**Oryza sativa Os03g0397600 (Os03g0397600 protein)**

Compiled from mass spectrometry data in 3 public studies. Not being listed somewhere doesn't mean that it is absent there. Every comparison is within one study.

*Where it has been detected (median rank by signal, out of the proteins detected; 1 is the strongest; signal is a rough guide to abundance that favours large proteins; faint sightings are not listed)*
• shoot: no. 2800 of 4300 (1 study)
• shoot (Oryza sativa with Rhizoctonia solani): no. 3000 of 4300 (1 study)
• leaf: no. 4600 of 6800 (2 studies, 4200 to 4900)

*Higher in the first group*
• 150 mM NaCl (12 h) vs untreated — leaves of two-week-old hydroponically grown rice plants — 1.5× (n=3)